**PF3D7_1104300 (Uncharacterized protein), Plasmodium falciparum**

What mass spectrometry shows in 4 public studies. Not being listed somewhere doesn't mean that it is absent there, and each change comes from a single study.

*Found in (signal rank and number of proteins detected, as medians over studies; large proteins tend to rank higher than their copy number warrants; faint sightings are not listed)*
- gametocytes  #1400 of 4300 (1 study)
- cultured cells  #2300 of 3800 (2 studies)
- asexual blood stage (Plasmodium falciparum with Homo sapiens)  #3700 of 5900 (1 study)

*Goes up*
- Plasmodium falciparum parasites in cultured human red blood cells, whole cell lysate | GID2 knockout vs wild type | 1.7× (n=5)

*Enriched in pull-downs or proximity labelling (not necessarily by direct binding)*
- streptavidin pull-downs from asynchronous blood-stage Plasmodium falciparum parasites with endogenously tagged AP4 mu subunit and C-terminally fused miniTurbo | rapalog vs no rapalog (C-terminal miniTurbo) | 2.1× (n=2)
- streptavidin pull-downs from asynchronous blood-stage Plasmodium falciparum parasites with endogenously tagged AP4 mu subunit and N-terminally fused miniTurbo | rapalog vs no rapalog (N-terminal miniTurbo) | 2.3× (n=2)